Title: Oryza sativa phosphoglucomutase (alpha-D-glucose-1,6-bisphosphate-dependent) (Os10g0189100)

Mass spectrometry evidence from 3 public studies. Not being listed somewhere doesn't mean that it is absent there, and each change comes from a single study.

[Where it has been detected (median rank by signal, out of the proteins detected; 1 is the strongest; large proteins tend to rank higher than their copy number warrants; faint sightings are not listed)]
seed; no. 180 of 6000 (1 study)
leaf; no. 1000 of 7700 (2 studies, 660 to 1400)

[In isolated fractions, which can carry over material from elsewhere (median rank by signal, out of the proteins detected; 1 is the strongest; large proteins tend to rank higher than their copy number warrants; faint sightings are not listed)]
mature grain, starch granules; no. 70 of 1200 (1 study)

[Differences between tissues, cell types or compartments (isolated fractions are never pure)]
seed vs leaf, in Oryza sativa: 13x higher (n=3)